## Protein content of Campylobacter jejuni NCTC 11168 wild-type and cj0025c deletion cells [1-214 of 1284]

Campylobacter jejuni NCTC 11168 wild-type cells and a mutant lacking cj0025c were grown microaerophilically in Mueller-Hinton broth and harvested in late exponential phase. The cj0025c gene, previously annotated as a putative sodium:dicarboxylate transporter, is shown by this study to encode a transporter related to bacterial cystine uptake proteins. Digested whole-cell proteins were labelled with isobaric tags, and this page pools both strains into one inventory of what the cells contain.

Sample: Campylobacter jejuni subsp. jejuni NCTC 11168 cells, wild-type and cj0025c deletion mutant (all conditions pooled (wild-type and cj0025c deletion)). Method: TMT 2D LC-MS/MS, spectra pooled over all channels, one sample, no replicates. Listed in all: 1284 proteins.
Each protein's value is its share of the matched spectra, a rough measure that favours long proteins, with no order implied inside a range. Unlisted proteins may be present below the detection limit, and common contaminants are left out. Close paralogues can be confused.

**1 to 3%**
{"symbol": "groEL", "name": "Chaperonin GroEL"}
{"symbol": "tuf", "name": "Elongation factor Tu"}

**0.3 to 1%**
{"symbol": "acnB", "protein": "Aconitate hydratase 2"}
{"symbol": "ahpC", "protein": "Alkyl hydroperoxide reductase"}
{"symbol": "aspA", "protein": "Aspartate ammonia-lyase"}
{"symbol": "aspS", "protein": "Aspartate--tRNA(Asp/Asn) ligase"}
{"symbol": "atpA", "protein": "ATP synthase subunit alpha"}
{"symbol": "atpD", "protein": "ATP synthase subunit beta"}
{"symbol": "cbf2", "protein": "Putative peptidyl-prolyl cis-trans isomerase Cbf2"}
{"symbol": "cheA", "protein": "Chemotaxis histidine kinase"}
{"symbol": "cheV", "protein": "Chemotaxis protein"}
{"symbol": "Cj0037c", "protein": "Putative cytochrome C"}
{"symbol": "Cj0239c", "protein": "Nitrogen fixation protein nifU"}
{"symbol": "Cj0262c", "protein": "Putative methyl-accepting chemotaxis signal transduction protein"}
{"symbol": "Cj0264c", "protein": "Molybdopterin containing oxidoreductase"}
{"symbol": "Cj0414", "protein": "Putative oxidoreductase subunit"}
{"symbol": "Cj0415", "protein": "Putative GMC oxidoreductase subunit"}
{"symbol": "Cj0998c", "protein": "Putative periplasmic protein"}
{"symbol": "Cj1153", "protein": "Putative periplasmic cytochrome C"}
{"symbol": "Cj1420c", "protein": "Putative methyltransferase"}
{"symbol": "Cj1476c", "protein": "Pyruvate-flavodoxin oxidoreductase"}
{"symbol": "Cj1506c", "protein": "Putative MCP-type signal transduction protein"}
{"symbol": "Cj1564", "protein": "Putative methyl-accepting chemotaxis signal transduction protein"}
{"symbol": "cjaA", "protein": "Putative amino-acid transporter periplasmic solute-binding protein"}
{"symbol": "clpB", "protein": "Chaperone protein ClpB"}
{"symbol": "dnaK", "protein": "Chaperone protein DnaK"}
{"symbol": "dps", "protein": "DNA protection during starvation protein"}
{"symbol": "fdhA", "protein": "Putative formate dehydrogenase large subunit (Selenocysteine containing)"}
{"symbol": "flaB", "protein": "Flagellin B"}
{"symbol": "frdA", "protein": "Fumarate reductase flavoprotein subunit"}
{"symbol": "fusA", "protein": "Elongation factor G"}
{"symbol": "glyA", "protein": "Serine hydroxymethyltransferase"}
{"symbol": "guaB", "protein": "Inosine-5'-monophosphate dehydrogenase"}
{"symbol": "htpG", "protein": "Chaperone protein HtpG"}
{"symbol": "htrA", "protein": "Serine protease (Protease DO)"}
{"symbol": "hup", "protein": "DNA-binding protein HU"}
{"symbol": "hydB", "protein": "Ni/Fe-hydrogenase large subunit"}
{"symbol": "icd", "protein": "Isocitrate dehydrogenase"}
{"symbol": "infB", "protein": "Translation initiation factor IF-2"}
{"symbol": "napA", "protein": "Periplasmic nitrate reductase"}
{"symbol": "petC", "protein": "Putative ubiquinol-cytochrome C reductase cytochrome C subunit"}
{"symbol": "porA", "protein": "Major outer membrane protein"}
{"symbol": "rplA", "protein": "Large ribosomal subunit protein uL1"}
{"symbol": "rplB", "protein": "Large ribosomal subunit protein uL2"}
{"symbol": "rpoB", "protein": "DNA-directed RNA polymerase subunit beta"}
{"symbol": "rpoC", "protein": "DNA-directed RNA polymerase subunit beta'"}
{"symbol": "rpsA", "protein": "30S ribosomal protein S1"}
{"symbol": "rpsC", "protein": "Small ribosomal subunit protein uS3"}
{"symbol": "rrc", "protein": "Non-haem iron protein"}
{"symbol": "secA", "protein": "Protein translocase subunit SecA"}
{"symbol": "sucC", "protein": "Succinate--CoA ligase [ADP-forming] subunit beta"}
{"symbol": "tig", "protein": "Trigger factor"}
{"symbol": "tpx", "protein": "Thiol peroxidase"}
{"symbol": "typA", "protein": "GTP-binding protein TypA homolog"}

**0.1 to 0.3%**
{"gene name": "accC", "protein name": "Biotin carboxylase"}
{"gene name": "adk", "protein name": "Adenylate kinase"}
{"gene name": "alaS", "protein name": "Alanine--tRNA ligase"}
{"gene name": "argG", "protein name": "Argininosuccinate synthase"}
{"gene name": "asd", "protein name": "Aspartate-semialdehyde dehydrogenase"}
{"gene name": "atpG", "protein name": "ATP synthase gamma chain"}
{"gene name": "cadF", "protein name": "Outer membrane fibronectin-binding protein"}
{"gene name": "carB", "protein name": "Carbamoyl phosphate synthase large chain"}
{"gene name": "ccoO", "protein name": "Cb-type cytochrome C oxidase subunit II"}
{"gene name": "cetA", "protein name": "Bipartate energy taxis response protein cetA"}
{"gene name": "cetB", "protein name": "Bipartate energy taxis response protein cetB"}
{"gene name": "cheW", "protein name": "Chemotaxis protein"}
{"gene name": "cheY", "protein name": "Chemotaxis protein CheY homolog"}
{"gene name": "Cj0069", "protein name": "DUF6815 domain-containing protein"}
{"gene name": "Cj0074c", "protein name": "Putative iron-sulfur protein"}
{"gene name": "Cj0093", "protein name": "Putative periplasmic protein"}
{"gene name": "Cj0114", "protein name": "Putative periplasmic protein"}
{"gene name": "Cj0129c", "protein name": "Outer membrane protein"}
{"gene name": "Cj0139", "protein name": "Putative endonuclease"}
{"gene name": "Cj0144", "protein name": "Putative methyl-accepting chemotaxis signal transduction protein"}
{"gene name": "Cj0268c", "protein name": "Putative transmembrane protein"}
{"gene name": "Cj0355c", "protein name": "Two-component regulator"}
{"gene name": "Cj0358", "protein name": "Putative cytochrome C551 peroxidase"}
{"gene name": "Cj0373", "protein name": "Putative D-2-hydroxyacid dehydrogenase"}
{"gene name": "Cj0420", "protein name": "Putative periplasmic protein"}
{"gene name": "Cj0448c", "protein name": "Putative MCP-type signal transduction protein"}
{"gene name": "Cj0511", "protein name": "Putative secreted protease"}
{"gene name": "Cj0559", "protein name": "Putative pyridine nucleotide-disulphide oxidoreductase"}
{"gene name": "Cj0598", "protein name": "Putative membrane protein"}
{"gene name": "Cj0628", "protein name": "Putative lipoprotein"}
{"gene name": "Cj0694", "protein name": "Putative periplasmic protein"}
{"gene name": "Cj0706", "protein name": "C4-type zinc ribbon domain-containing protein"}
{"gene name": "Cj0950c", "protein name": "Putative lipoprotein"}
{"gene name": "Cj1026c", "protein name": "Putative lipoprotein"}
{"gene name": "Cj1110c", "protein name": "Putative MCP-type signal transduction protein"}
{"gene name": "Cj1219c", "protein name": "Putative periplasmic protein"}
{"gene name": "Cj1279c", "protein name": "Putative fibronectin domain-containing lipoprotein"}
{"gene name": "Cj1287c", "protein name": "Malate oxidoreductase"}
{"gene name": "Cj1324", "protein name": "N-acetyl sugar amidotransferase"}
{"gene name": "Cj1380", "protein name": "Putative periplasmic protein"}
{"gene name": "Cj1418c", "protein name": "L-glutamine kinase"}
{"gene name": "Cj1545c", "protein name": "MdaB protein homolog"}
{"gene name": "Cj1710c", "protein name": "Putative metallo-beta-lactamase family protein"}
{"gene name": "cmeA", "protein name": "Periplasmic fusion protein CmeA (Multidrug efflux system CmeABC)"}
{"gene name": "cysM", "protein name": "Cysteine synthase B"}
{"gene name": "dnaN", "protein name": "DNA polymerase III subunit beta"}
{"gene name": "dsbI", "protein name": "Disulphide bond formation protein"}
{"gene name": "eno", "protein name": "Enolase"}
{"gene name": "fabF", "protein name": "3-oxoacyl-[acyl-carrier-protein] synthase 2"}
{"gene name": "fba", "protein name": "Fructose-bisphosphate aldolase"}
{"gene name": "ffh", "protein name": "Signal recognition particle protein"}
{"gene name": "flaA", "protein name": "Flagellin A"}
{"gene name": "fldA", "protein name": "Flavodoxin"}
{"gene name": "flgE2", "protein name": "Flagellar hook subunit protein"}
{"gene name": "fliF", "protein name": "Flagellar M-ring protein"}
{"gene name": "frdB", "protein name": "Fumarate reductase iron-sulfur protein"}
{"gene name": "ftsH", "protein name": "ATP-dependent zinc metalloprotease FtsH"}
{"gene name": "ftsK", "protein name": "DNA translocase FtsK"}
{"gene name": "fumC", "protein name": "Fumarate hydratase class II"}
{"gene name": "gatA", "protein name": "Glutamyl-tRNA(Gln) amidotransferase subunit A"}
{"gene name": "gatB", "protein name": "Aspartyl/glutamyl-tRNA(Asn/Gln) amidotransferase subunit B"}
{"gene name": "glmM", "protein name": "Phosphoglucosamine mutase"}
{"gene name": "glmS", "protein name": "Glutamine--fructose-6-phosphate aminotransferase [isomerizing]"}
{"gene name": "glnA", "protein name": "Glutamine synthetase"}
{"gene name": "gltA", "protein name": "Citrate synthase"}
{"gene name": "gltB", "protein name": "Glutamate synthase (NADPH) large subunit"}
{"gene name": "gltX2", "protein name": "Glutamate--tRNA ligase 2"}
{"gene name": "groES", "protein name": "Co-chaperonin GroES"}
{"gene name": "guaA", "protein name": "GMP synthase [glutamine-hydrolyzing]"}
{"gene name": "gyrA", "protein name": "DNA gyrase subunit A"}
{"gene name": "gyrB", "protein name": "DNA gyrase subunit B"}
{"gene name": "hemB", "protein name": "Delta-aminolevulinic acid dehydratase"}
{"gene name": "hslU", "protein name": "ATP-dependent protease ATPase subunit HslU"}
{"gene name": "hydA", "protein name": "Ni/Fe-hydrogenase small chain"}
{"gene name": "ileS", "protein name": "Isoleucine--tRNA ligase"}
{"gene name": "ilvC", "protein name": "Ketol-acid reductoisomerase (NADP(+))"}
{"gene name": "iscS", "protein name": "Cysteine desulfurase (NifS protein homolog)"}
{"gene name": "kpsD", "protein name": "Capsule polysaccharide export system periplasmic protein"}
{"gene name": "leuS", "protein name": "Leucine--tRNA ligase"}
{"gene name": "livJ", "protein name": "Branched-chain amino-acid ABC transport system periplasmic binding protein"}
{"gene name": "lon", "protein name": "Lon protease"}
{"gene name": "metK", "protein name": "S-adenosylmethionine synthetase"}
{"gene name": "mnmA", "protein name": "tRNA-specific 2-thiouridylase MnmA"}
{"gene name": "mqo", "protein name": "Probable malate:quinone oxidoreductase"}
{"gene name": "mreB", "protein name": "Homolog of E. coli rod shape-determining protein"}
{"gene name": "mrp", "protein name": "Putative ATP/GTP-binding protein (Mrp protein homolog)"}
{"gene name": "ndk", "protein name": "Nucleoside diphosphate kinase"}
{"gene name": "nrdA", "protein name": "Ribonucleoside-diphosphate reductase"}
{"gene name": "nrfA", "protein name": "Putative periplasmic cytochrome C"}
{"gene name": "nuoG", "protein name": "Putative NADH dehydrogenase I chain G"}
{"gene name": "omp50", "protein name": "50 kDa outer membrane protein"}
{"gene name": "oorA", "protein name": "OORA subunit of 2-oxoglutarate:acceptor oxidoreductase"}
{"gene name": "oorB", "protein name": "OORB subunit of 2-oxoglutarate:acceptor oxidoreductase"}
{"gene name": "pal", "protein name": "Peptidoglycan associated lipoprotein (Omp18)"}
{"gene name": "pckA", "protein name": "Phosphoenolpyruvate carboxykinase (ATP)"}
{"gene name": "peb1A", "protein name": "Major cell-binding factor"}
{"gene name": "peb3", "protein name": "Major antigenic peptide PEB3"}
{"gene name": "pepA", "protein name": "Probable cytosol aminopeptidase"}
{"gene name": "petA", "protein name": "Ubiquinol-cytochrome c reductase iron-sulfur subunit"}
{"gene name": "pheT", "protein name": "Phenylalanine--tRNA ligase beta subunit"}
{"gene name": "pnp", "protein name": "Polyribonucleotide nucleotidyltransferase"}
{"gene name": "polA", "protein name": "DNA polymerase"}
{"gene name": "proS", "protein name": "Proline--tRNA ligase"}
{"gene name": "pseB", "protein name": "UDP-N-acetylglucosamine 4,6-dehydratase (inverting)"}
{"gene name": "pta", "protein name": "Putative phosphate acetyltransferase"}
{"gene name": "purC", "protein name": "Phosphoribosylaminoimidazole-succinocarboxamide synthase"}
{"gene name": "purH", "protein name": "Bifunctional purine biosynthesis protein PurH"}
{"gene name": "purL", "protein name": "Phosphoribosylformylglycinamidine synthase subunit PurL"}
{"gene name": "putA", "protein name": "Putative proline dehydrogenase/delta-1-pyrroline-5-carboxylate dehydrogenase"}
{"gene name": "pycA", "protein name": "Pyruvate carboxylase A subunit"}
{"gene name": "pycB", "protein name": "Putative pyruvate carboxylase B subunit"}
{"gene name": "pyk", "protein name": "Pyruvate kinase"}
{"gene name": "pyrG", "protein name": "CTP synthase"}
{"gene name": "racR", "protein name": "Two-component regulator"}
{"gene name": "recA", "protein name": "Protein RecA"}
{"gene name": "rho", "protein name": "Transcription termination factor Rho"}
{"gene name": "rny", "protein name": "Ribonuclease Y"}
{"gene name": "rplC", "protein name": "Large ribosomal subunit protein uL3"}
{"gene name": "rplD", "protein name": "Large ribosomal subunit protein uL4"}
{"gene name": "rplE", "protein name": "Large ribosomal subunit protein uL5"}
{"gene name": "rplF", "protein name": "Large ribosomal subunit protein uL6"}
{"gene name": "rplK", "protein name": "Large ribosomal subunit protein uL11"}
{"gene name": "rplL", "protein name": "Large ribosomal subunit protein bL12"}
{"gene name": "rplM", "protein name": "50S ribosomal protein L13"}
{"gene name": "rplN", "protein name": "Large ribosomal subunit protein uL14"}
{"gene name": "rplP", "protein name": "Large ribosomal subunit protein uL16"}
{"gene name": "rplQ", "protein name": "Large ribosomal subunit protein bL17"}
{"gene name": "rplT", "protein name": "Large ribosomal subunit protein bL20"}
{"gene name": "rplV", "protein name": "Large ribosomal subunit protein uL22"}
{"gene name": "rplX", "protein name": "Large ribosomal subunit protein uL24"}
{"gene name": "rplY", "protein name": "Large ribosomal subunit protein bL25"}
{"gene name": "rpmC", "protein name": "Large ribosomal subunit protein uL29"}
{"gene name": "rpoA", "protein name": "DNA-directed RNA polymerase subunit alpha"}
{"gene name": "rpoD", "protein name": "RNA polymerase sigma factor"}
{"gene name": "rpsB", "protein name": "Small ribosomal subunit protein uS2"}
{"gene name": "rpsD", "protein name": "Small ribosomal subunit protein uS4"}
{"gene name": "rpsE", "protein name": "Small ribosomal subunit protein uS5"}
{"gene name": "rpsG", "protein name": "Small ribosomal subunit protein uS7"}
{"gene name": "rpsI", "protein name": "Small ribosomal subunit protein uS9"}
{"gene name": "rpsJ", "protein name": "Small ribosomal subunit protein uS10"}
{"gene name": "rpsK", "protein name": "Small ribosomal subunit protein uS11"}
{"gene name": "rpsL", "protein name": "Small ribosomal subunit protein uS12"}
{"gene name": "rpsM", "protein name": "Small ribosomal subunit protein uS13"}
{"gene name": "secD", "protein name": "Protein translocase subunit SecD"}
{"gene name": "serA", "protein name": "D-3-phosphoglycerate dehydrogenase"}
{"gene name": "serS", "protein name": "Serine--tRNA ligase"}
{"gene name": "sucD", "protein name": "Succinyl-CoA ligase"}
{"gene name": "tal", "protein name": "Transaldolase"}
{"gene name": "thrC", "protein name": "Threonine synthase. Functional classification-Amino acid biosynthesis-Aspartate family"}
{"gene name": "thrS", "protein name": "Threonine--tRNA ligase"}
{"gene name": "tkt", "protein name": "Transketolase"}
{"gene name": "tolB", "protein name": "Tol-Pal system protein TolB"}
{"gene name": "topA", "protein name": "DNA topoisomerase 1"}
{"gene name": "trxA", "protein name": "Thioredoxin"}
{"gene name": "trxB", "protein name": "Thioredoxin reductase"}
{"gene name": "tsf", "protein name": "Elongation factor Ts"}
{"gene name": "tupA", "protein name": "Tungstate-binding protein TupA"}
{"gene name": "tyrS", "protein name": "Tyrosine--tRNA ligase"}
{"gene name": "uvrA", "protein name": "Excinuclease ABC subunit A"}
{"gene name": "valS", "protein name": "Valine--tRNA ligase"}

Elongation factor Tu, GroEL and flagellin lead the list. Energy metabolism is prominent: pyruvate-flavodoxin oxidoreductase, nitrate and fumarate reductases, Ni/Fe hydrogenase, a selenocysteine formate dehydrogenase and several cytochromes all rank high, as expected for a microaerophilic, respiration-driven bacterium. Flagellins A and B are nearly identical in sequence, so assigning peptides between them is uncertain.